**BV898_01301 (Transcriptional regulator icp22) in Hypsibius exemplaris**

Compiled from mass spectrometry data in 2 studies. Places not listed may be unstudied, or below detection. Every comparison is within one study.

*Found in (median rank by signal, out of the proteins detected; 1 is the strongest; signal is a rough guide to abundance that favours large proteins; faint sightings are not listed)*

  whole organism [rank 260 of 2700 (1 study)]
  whole body [rank 340 of 2000 (1 study)]

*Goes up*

  500 Gy gamma irradiation with 18 h recovery vs untreated, in whole adult Hypsibius exemplaris tardigrades: 1.8× (n=3)